## PA3979 (DUF1820 family protein), Pseudomonas aeruginosa

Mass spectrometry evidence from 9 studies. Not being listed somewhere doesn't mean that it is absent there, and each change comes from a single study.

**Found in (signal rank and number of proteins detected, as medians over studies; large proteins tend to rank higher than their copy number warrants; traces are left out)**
  intracellular in epithelial cells (Pseudomonas aeruginosa with Homo sapiens): #1100 of 4200 (1 study)
  cultured cells (Pseudomonas aeruginosa with Pseudomonas phage phiKZ): #1300 of 3000 (2 studies, 1100 to 1400)
  cultured cells (Pseudomonas aeruginosa with Pseudomonas phage WCHPA-P1): #2000 of 3400 (1 study)
  cultured cells: #2000 of 3300 (7 studies, 650 to 2600)

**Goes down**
  carbenicillin (4 h) vs untreated 4 h control, in Pseudomonas aeruginosa clinical isolate LESB58 grown in cation-adjusted Mueller-Hinton broth: 1.6× (n=4)